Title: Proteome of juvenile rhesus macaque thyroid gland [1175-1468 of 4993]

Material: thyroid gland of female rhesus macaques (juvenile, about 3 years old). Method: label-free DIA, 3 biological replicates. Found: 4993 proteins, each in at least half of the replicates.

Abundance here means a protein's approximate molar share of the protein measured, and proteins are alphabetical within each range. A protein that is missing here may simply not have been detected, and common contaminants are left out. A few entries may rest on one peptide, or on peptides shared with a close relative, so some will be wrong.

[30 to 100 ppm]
{"id": "A0A1D5RAG9", "protein": ""}
{"id": "SNTB2", "protein": "Beta-2-syntrophin"}

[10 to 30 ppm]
{"id": "A0A0H4LDP9", "protein": "Immunglobulin light chain variable region"}
{"id": "A0A0H4LDU5", "protein": "Immunglobulin light chain variable region"}
{"id": "A0A0H4LJP2", "protein": "Immunglobulin light chain variable region"}
{"id": "A0A1D5Q088", "protein": ""}
{"id": "A0A1D5Q0P6", "protein": ""}
{"id": "A0A1D5Q0R1", "protein": ""}
{"id": "A0A1D5Q2D1", "protein": "Envelope glycoprotein"}
{"id": "A0A1D5Q3R0", "protein": ""}
{"id": "A0A1D5Q4Q7", "protein": ""}
{"id": "A0A1D5Q4Y0", "protein": ""}
{"id": "A0A1D5Q6X6", "protein": ""}
{"id": "A0A1D5Q7F7", "protein": ""}
{"id": "A0A1D5Q933", "protein": ""}
{"id": "A0A1D5Q9F0", "protein": ""}
{"id": "A0A1D5QA53", "protein": ""}
{"id": "A0A1D5QAI4", "protein": ""}
{"id": "A0A1D5QBE0", "protein": ""}
{"id": "A0A1D5QBF8", "protein": ""}
{"id": "A0A1D5QFW7", "protein": ""}
{"id": "A0A1D5QG28", "protein": ""}
{"id": "A0A1D5QG31", "protein": ""}
{"id": "A0A1D5QG32", "protein": ""}
{"id": "A0A1D5QGF0", "protein": ""}
{"id": "A0A1D5QJU5", "protein": ""}
{"id": "A0A1D5QLZ6", "protein": ""}
{"id": "A0A1D5QMZ9", "protein": ""}
{"id": "A0A1D5QSQ7", "protein": ""}
{"id": "A0A1D5QSQ9", "protein": ""}
{"id": "A0A1D5QTJ0", "protein": ""}
{"id": "A0A1D5QTZ3", "protein": ""}
{"id": "A0A1D5QUI1", "protein": ""}
{"id": "A0A1D5QUZ8", "protein": ""}
{"id": "A0A1D5QV29", "protein": ""}
{"id": "A0A1D5QWM5", "protein": ""}
{"id": "A0A1D5R1C2", "protein": ""}
{"id": "A0A1D5R1D9", "protein": ""}
{"id": "A0A1D5RB34", "protein": ""}
{"id": "A0A1D5RCC9", "protein": ""}
{"id": "A0A1D5RDY2", "protein": ""}
{"id": "AARS1", "protein": "Alanine--tRNA ligase"}
{"id": "ACOT13", "protein": "Acyl-coenzyme A thioesterase 13"}
{"id": "ACOX2", "protein": "Acyl-coenzyme A oxidase"}
{"id": "ACTR1A", "protein": "Actin related protein 1A"}
{"id": "ACTR2", "protein": "Actin-related protein 2"}
{"id": "ADD3", "protein": "Gamma-adducin isoform b"}
{"id": "AFM", "protein": "Afamin"}
{"id": "AGL", "protein": "Glycogen debranching enzyme"}
{"id": "AHSA1", "protein": "Activator of 90 kDa heat shock protein ATPase homolog 1"}
{"id": "AIMP2", "protein": "Aminoacyl tRNA synthase complex-interacting multifunctional protein 2"}
{"id": "AKR7L", "protein": "Aldo-keto reductase family 7, member A2 (aflatoxin aldehyde reductase)"}
{"id": "ANP32B", "protein": "Acidic leucine-rich nuclear phosphoprotein 32 family member"}
{"id": "AP1B1", "protein": "AP complex subunit beta"}
{"id": "AP2B1", "protein": "AP complex subunit beta"}
{"id": "AP2S1", "protein": "AP-2 complex subunit sigma"}
{"id": "APEH", "protein": "Acylamino-acid-releasing enzyme"}
{"id": "APEX1", "protein": "DNA repair nuclease/redox regulator APEX1"}
{"id": "API5", "protein": "Apoptosis inhibitor 5"}
{"id": "APRT", "protein": "Adenine phosphoribosyltransferase"}
{"id": "ARPC1A", "protein": "Actin-related protein 2/3 complex subunit"}
{"id": "ATIC", "protein": "Bifunctional purine biosynthesis protein ATIC"}
{"id": "ATP2B4", "protein": "Calcium-transporting ATPase"}
{"id": "ATP5MF", "protein": "Pentatricopeptide repeat-containing protein 1, mitochondrial"}
{"id": "ATP6V1A", "protein": "V-type proton ATPase catalytic subunit A"}
{"id": "AZGP1", "protein": "Zinc-alpha-2-glycoprotein"}
{"id": "C1H1orf116", "protein": "Chromosome 1 C1orf116 homolog"}
{"id": "C1QTNF5", "protein": "Complement C1q tumor necrosis factor-related protein 5"}
{"id": "CACYBP", "protein": "Calcyclin-binding protein"}
{"id": "CAMK2G", "protein": "calcium/calmodulin-dependent protein kinase"}
{"id": "CD34", "protein": "CD34 molecule"}
{"id": "CD63", "protein": "Tetraspanin"}
{"id": "CDC37", "protein": "Hsp90 co-chaperone Cdc37"}
{"id": "CEP250", "protein": "Centrosomal protein 250"}
{"id": "CEP290", "protein": "Centrosomal protein of 290 kDa"}
{"id": "CFH", "protein": "Complement factor H"}
{"id": "CISD2", "protein": "CDGSH iron-sulfur domain-containing protein 2"}
{"id": "COPE", "protein": "Coatomer subunit epsilon"}
{"id": "COPG1", "protein": "Coatomer subunit gamma"}
{"id": "CSE1L", "protein": "Exportin-2"}
{"id": "CSPG4", "protein": "Chondroitin sulfate proteoglycan 4"}
{"id": "CTSA", "protein": "Carboxypeptidase"}
{"id": "DAG1", "protein": "Dystroglycan 1"}
{"id": "DAK", "protein": "Triokinase/FMN cyclase"}
{"id": "DARS2", "protein": "Aspartate--tRNA ligase, mitochondrial"}
{"id": "DAZAP1", "protein": "Cold-inducible RNA-binding protein"}
{"id": "DHRS1", "protein": "Dehydrogenase/reductase SDR family member 1"}
{"id": "DHRS7", "protein": "Dehydrogenase/reductase 7"}
{"id": "DHX15", "protein": "ATP-dependent RNA helicase DHX15"}
{"id": "DNAJC10", "protein": "DnaJ homolog subfamily C member 10"}
{"id": "DNM1L", "protein": "Dynamin-1-like protein"}
{"id": "DNM2", "protein": "Dynamin-2"}
{"id": "DNPEP", "protein": "Aspartyl aminopeptidase"}
{"id": "DPP3", "protein": "Dipeptidyl peptidase 3"}
{"id": "DYSF", "protein": "Dysferlin"}
{"id": "ECH1", "protein": "Delta(3,5)-Delta(2,4)-dienoyl-CoA isomerase, mitochondrial"}
{"id": "EFR3A", "protein": "Protein EFR3 homolog A"}
{"id": "EGK_00057", "protein": "UV-stimulated scaffold protein A"}
{"id": "EGK_00179", "protein": "V-SNARE coiled-coil homology domain-containing protein"}
{"id": "EGK_00996", "protein": "RRM domain-containing protein"}
{"id": "EGK_01892", "protein": "Torsin-1A-interacting protein 1"}
{"id": "EGK_02756", "protein": "AAA+ ATPase domain-containing protein"}
{"id": "EGK_03165", "protein": "Tetratricopeptide repeat protein 38"}
{"id": "EGK_03366", "protein": "Protein mago nashi-like protein 2"}
{"id": "EGK_03827", "protein": "Prolow-density lipoprotein receptor-related protein 1"}
{"id": "EGK_04259", "protein": "Cytochrome c oxidase subunit"}
{"id": "EGK_05014", "protein": "Low molecular weight phosphotyrosine protein phosphatase"}
{"id": "EGK_06509", "protein": "Olfactomedin-like protein 1"}
{"id": "EGK_06964", "protein": "Probable ATP-dependent RNA helicase DDX6"}
{"id": "EGK_07118", "protein": "Thymocyte nuclear protein 1"}
{"id": "EGK_08060", "protein": "Mitochondrial 2-oxoglutarate/malate carrier protein"}
{"id": "EGK_09066", "protein": "N-sulfoglucosamine sulfohydrolase"}
{"id": "EGK_09122", "protein": "Fatty acid synthase"}
{"id": "EGK_09812", "protein": "Basigin"}
{"id": "EGK_10413", "protein": "Peptidyl-prolyl cis-trans isomerase"}
{"id": "EGK_10625", "protein": "Periaxin"}
{"id": "EGK_12030", "protein": "Large ribosomal subunit protein uL6"}
{"id": "EGK_12791", "protein": "Carboxylic ester hydrolase"}
{"id": "EGK_13616", "protein": "General transcription factor II-I"}
{"id": "EGK_13960", "protein": "Metalloreductase STEAP4"}
{"id": "EGK_14775", "protein": "(3R)-3-hydroxyacyl-CoA dehydrogenase"}
{"id": "EGK_16083", "protein": "Heat shock 70 kDa protein 4L"}
{"id": "EGK_19726", "protein": "SEC24 homolog C, COPII coat complex component"}
{"id": "EGK_19765", "protein": "small monomeric GTPase"}
{"id": "EGK_20889", "protein": "Malignant T cell-amplified sequence 1"}
{"id": "EGK_21347", "protein": "Ig-like domain-containing protein"}
{"id": "EIF3A", "protein": "Eukaryotic translation initiation factor 3 subunit A"}
{"id": "EIF3D", "protein": "Eukaryotic translation initiation factor 3 subunit D"}
{"id": "EIF3I", "protein": "Eukaryotic translation initiation factor 3 subunit I"}
{"id": "ENOSF1", "protein": "Mitochondrial enolase superfamily member 1"}
{"id": "EPB41L2", "protein": "Erythrocyte membrane protein band 4.1 like 2"}
{"id": "ERGIC1", "protein": "Endoplasmic reticulum-Golgi intermediate compartment protein"}
{"id": "ETFDH", "protein": "Electron transfer flavoprotein-ubiquinone oxidoreductase"}
{"id": "F13A1", "protein": "Coagulation factor XIII A chain"}
{"id": "F6QDA6", "protein": ""}
{"id": "F6SI36", "protein": ""}
{"id": "F6WPP9", "protein": ""}
{"id": "F6XMM3", "protein": ""}
{"id": "F7AD80", "protein": ""}
{"id": "F7D9J7", "protein": ""}
{"id": "F7F9F8", "protein": ""}
{"id": "F7FEL4", "protein": ""}
{"id": "F7FQN1", "protein": ""}
{"id": "F7G702", "protein": ""}
{"id": "F7GF27", "protein": ""}
{"id": "F7GME2", "protein": ""}
{"id": "F7GXQ7", "protein": ""}
{"id": "FAH", "protein": "Fumarylacetoacetase"}
{"id": "FARSB", "protein": "Phenylalanine--tRNA ligase beta subunit"}
{"id": "FKBP3", "protein": "peptidylprolyl isomerase"}
{"id": "FKBP5", "protein": "peptidylprolyl isomerase"}
{"id": "FLOT1", "protein": "Flotillin"}
{"id": "FLT1", "protein": "Vascular endothelial growth factor receptor 1"}
{"id": "FMOD", "protein": "Fibromodulin"}
{"id": "FZD7", "protein": "Frizzled class receptor 7"}
{"id": "GALE", "protein": "UDP-glucose 4-epimerase"}
{"id": "GGT1", "protein": "Glutathione hydrolase"}
{"id": "GMPR2", "protein": "GMP reductase"}
{"id": "GNB1", "protein": "G protein subunit beta 1"}
{"id": "GNG12", "protein": "Guanine nucleotide-binding protein subunit gamma"}
{"id": "GOLM1", "protein": "Golgi membrane protein 1"}
{"id": "GPX4", "protein": "Glutathione peroxidase"}
{"id": "GSTM4", "protein": "Glutathione S-transferase"}
{"id": "H1-5", "protein": "H1.5 linker histone, cluster member"}
{"id": "H9H302", "protein": "Immunoglobulin lambda variable 3-9"}
{"id": "HDGF", "protein": "Heparin binding growth factor"}
{"id": "HDHD2", "protein": "Haloacid dehalogenase-like hydrolase domain-containing protein 2"}
{"id": "HECTD3", "protein": "HECT domain E3 ubiquitin protein ligase 3"}
{"id": "HIBADH", "protein": "3-hydroxyisobutyrate dehydrogenase"}
{"id": "HINT1", "protein": "Histidine triad nucleotide-binding protein 1"}
{"id": "HMGA1", "protein": "High mobility group protein HMG-I/HMG-Y"}
{"id": "HNMT", "protein": "Histamine N-methyltransferase"}
{"id": "HNRNPA0", "protein": "Heterogeneous nuclear ribonucleoprotein A0"}
{"id": "HNRNPF", "protein": "Heterogeneous nuclear ribonucleoprotein F"}
{"id": "HRSP12", "protein": "2-iminobutanoate/2-iminopropanoate deaminase"}
{"id": "HSD17B4", "protein": "Peroxisomal multifunctional enzyme type 2"}
{"id": "IARS2", "protein": "Isoleucine--tRNA ligase, mitochondrial"}
{"id": "ISYNA1", "protein": "Inositol-3-phosphate synthase 1"}
{"id": "ITGA1", "protein": "Integrin alpha-1"}
{"id": "ITGB2", "protein": "Integrin beta"}
{"id": "KARS", "protein": "Lysine--tRNA ligase"}
{"id": "KNG1", "protein": "Kininogen 1"}
{"id": "KPNB1", "protein": "Importin subunit beta-1"}
{"id": "KTN1", "protein": "Kinectin isoform a"}
{"id": "LAMA2", "protein": "Laminin subunit alpha-2"}
{"id": "LAMTOR5", "protein": "Ragulator complex protein LAMTOR5"}
{"id": "LIMS1", "protein": "LIM and senescent cell antigen-like-containing domain protein"}
{"id": "LMOD1", "protein": "Leiomodin-1"}
{"id": "LOC106992427", "protein": "RNA-binding protein 14"}
{"id": "LOC694289", "protein": "Guanine nucleotide-binding protein G(s) subunit alpha"}
{"id": "LOC705696", "protein": "Eukaryotic translation initiation factor 3 subunit C"}
{"id": "LOC708660", "protein": "Ubiquinol-cytochrome c reductase hinge protein"}
{"id": "LOC722929", "protein": "Tubulin beta chain"}
{"id": "LRPPRC", "protein": "Leucine-rich PPR motif-containing protein, mitochondrial"}
{"id": "LXN", "protein": "Latexin"}
{"id": "MACROD1", "protein": "MACRO domain-containing protein 1"}
{"id": "Mamu-AG2", "protein": "CDS"}
{"id": "Mamu-DRA1", "protein": "MHC class II antigen"}
{"id": "Mamu-F", "protein": "MHC class I protein"}
{"id": "MANBA", "protein": "Beta-mannosidase"}
{"id": "MAPK3", "protein": "Mitogen-activated protein kinase"}
{"id": "MRGPRF", "protein": "Mas-related G-protein coupled receptor member F"}
{"id": "MRPS31", "protein": "Small ribosomal subunit protein mS31"}
{"id": "MTDH", "protein": "Metadherin"}
{"id": "MYLK2", "protein": "Myosin light chain kinase 2, skeletal/cardiac muscle"}
{"id": "MYO1F", "protein": "Myosin IF"}
{"id": "ND3", "protein": "NADH-ubiquinone oxidoreductase chain 3"}
{"id": "NDUFA5", "protein": "NADH dehydrogenase [ubiquinone] 1 alpha subcomplex subunit 5"}
{"id": "NDUFS2", "protein": "NADH dehydrogenase [ubiquinone] iron-sulfur protein 2, mitochondrial"}
{"id": "NECAP1", "protein": "Adaptin ear-binding coat-associated protein 1"}
{"id": "NMRAL1", "protein": "NmrA-like family domain-containing protein 1"}
{"id": "NPTN", "protein": "Neuroplastin"}
{"id": "NRP2", "protein": "Neuropilin"}
{"id": "NSDHL", "protein": "Sterol-4-alpha-carboxylate 3-dehydrogenase, decarboxylating"}
{"id": "NUDC", "protein": "Nuclear migration protein nudC"}
{"id": "OXSR1", "protein": "Serine/threonine-protein kinase OSR1"}
{"id": "PACSIN3", "protein": "Protein kinase C and casein kinase substrate in neurons 3"}
{"id": "PAICS", "protein": "Bifunctional phosphoribosylaminoimidazole carboxylase/phosphoribosylaminoimidazole succinocarboxamide synthetase"}
{"id": "PALM2AKAP2", "protein": "PALM2 and AKAP2 fusion"}
{"id": "PFKL", "protein": "ATP-dependent 6-phosphofructokinase"}
{"id": "PFKP", "protein": "ATP-dependent 6-phosphofructokinase"}
{"id": "PFN2", "protein": "Profilin"}
{"id": "PLBD2", "protein": "Phospholipase B-like"}
{"id": "PLD3", "protein": "5'-3' exonuclease PLD3"}
{"id": "PPIF", "protein": "Peptidyl-prolyl cis-trans isomerase"}
{"id": "PPP1CB", "protein": "Serine/threonine-protein phosphatase"}
{"id": "PPT1", "protein": "Palmitoyl-protein thioesterase 1"}
{"id": "PREP", "protein": "Prolyl endopeptidase"}
{"id": "PSMA7", "protein": "Proteasome subunit alpha type"}
{"id": "PSMB2", "protein": "Proteasome subunit beta"}
{"id": "PSMB4", "protein": "Proteasome subunit beta"}
{"id": "PSMB7", "protein": "Proteasome subunit beta"}
{"id": "PSMD1", "protein": "26S proteasome non-ATPase regulatory subunit 1"}
{"id": "PSMD2", "protein": "26S proteasome non-ATPase regulatory subunit 2"}
{"id": "PSMD7", "protein": "26S proteasome non-ATPase regulatory subunit 7"}
{"id": "PSMD8", "protein": "26S proteasome non-ATPase regulatory subunit 8"}
{"id": "PTGIS", "protein": "Prostacyclin synthase"}
{"id": "PURB", "protein": "Purine rich element binding protein B"}
{"id": "RAB10", "protein": "small monomeric GTPase"}
{"id": "RAB13", "protein": "Ras-related protein Rab-13"}
{"id": "RALY", "protein": "RALY heteroous nuclear ribonucleoprotein"}
{"id": "RANBP3", "protein": "Ran-binding protein 3"}
{"id": "RAP1A", "protein": "small monomeric GTPase"}
{"id": "RARS1", "protein": "Arginine--tRNA ligase, cytoplasmic"}
{"id": "RBBP4", "protein": "RB binding protein 4, chromatin remodeling factor"}
{"id": "RBBP9", "protein": "Serine hydrolase RBBP9"}
{"id": "RCC1", "protein": "Regulator of chromosome condensation"}
{"id": "RCN1", "protein": "Reticulocalbin-1"}
{"id": "RHOC", "protein": "Rho-related GTP-binding protein RhoC"}
{"id": "SACM1L", "protein": "Phosphatidylinositol-3-phosphatase SAC1"}
{"id": "SAFB", "protein": "Scaffold attachment factor B1 isoform 3"}
{"id": "SAMM50", "protein": "SAMM50 sorting and assembly machinery component"}
{"id": "SCP2", "protein": "Sterol carrier protein 2"}
{"id": "SEC22B", "protein": "Vesicle-trafficking protein SEC22b"}
{"id": "SEC23B", "protein": "Protein transport protein SEC23"}
{"id": "SEC31A", "protein": "Protein transport protein Sec31A"}
{"id": "SELENOH", "protein": "Selenoprotein H"}
{"id": "SERPINF1", "protein": "Serpin family F member 1"}
{"id": "SLC25A1", "protein": "Tricarboxylate transport protein, mitochondrial"}
{"id": "SLC25A10", "protein": "Mitochondrial dicarboxylate carrier"}
{"id": "SLC25A13", "protein": "Electrogenic aspartate/glutamate antiporter SLC25A13, mitochondrial"}
{"id": "SLC25A23", "protein": "Solute carrier family 25 member 23"}
{"id": "SNX5", "protein": "Sorting nexin"}
{"id": "SNX9", "protein": "Sorting nexin"}
{"id": "SORD", "protein": "Sorbitol dehydrogenase"}
{"id": "SQOR", "protein": "Sulfide:quinone oxidoreductase, mitochondrial"}
{"id": "SRSF11", "protein": "Serine and arginine rich splicing factor 11"}
{"id": "SRSF6", "protein": "Serine and arginine rich splicing factor 6"}
{"id": "STK36", "protein": "Serine/threonine-protein kinase 36"}
{"id": "STT3B", "protein": "Dolichyl-diphosphooligosaccharide--protein glycosyltransferase subunit STT3B"}
{"id": "SYNGR2", "protein": "Synaptogyrin"}
{"id": "TARDBP", "protein": "TAR DNA-binding protein 43"}
{"id": "THRAP3", "protein": "Thyroid hormone receptor associated protein 3"}
{"id": "TIMM13", "protein": "Mitochondrial import inner membrane translocase subunit"}
{"id": "TIMM22", "protein": "Mitochondrial import inner membrane translocase subunit TIM22"}
{"id": "TJP1", "protein": "Zona occludens protein 1"}
{"id": "TMED4", "protein": "Transmembrane emp24 domain-containing protein 4"}
{"id": "TMOD3", "protein": "Tropomodulin-3"}
{"id": "TMX1", "protein": "Thioredoxin-related transmembrane protein 1"}
{"id": "TPD52", "protein": "Tumor protein D52"}
{"id": "TPD52L2", "protein": "TPD52 like 2"}
{"id": "TRAM1", "protein": "Translocating chain-associated membrane protein"}
{"id": "TWF1", "protein": "Twinfilin-1"}
{"id": "TXNDC5", "protein": "Thioredoxin domain-containing protein 5"}
{"id": "TXNL1", "protein": "Thioredoxin-like protein 1"}
{"id": "UBE2K", "protein": "Ubiquitin-conjugating enzyme E2 K"}
{"id": "UCHL1", "protein": "Ubiquitin carboxyl-terminal hydrolase"}
{"id": "UGGT1", "protein": "UDP-glucose ceramide glucosyltransferase-like 1"}
{"id": "USO1", "protein": "General vesicular transport factor p115"}
{"id": "USP3", "protein": "Ubiquitin carboxyl-terminal hydrolase"}
{"id": "VEGFA", "protein": "Vascular permeability factor"}
{"id": "VWF", "protein": "von Willebrand factor"}
{"id": "WBP2", "protein": "WW domain binding protein 2"}
{"id": "YIPF3", "protein": "Protein YIPF3"}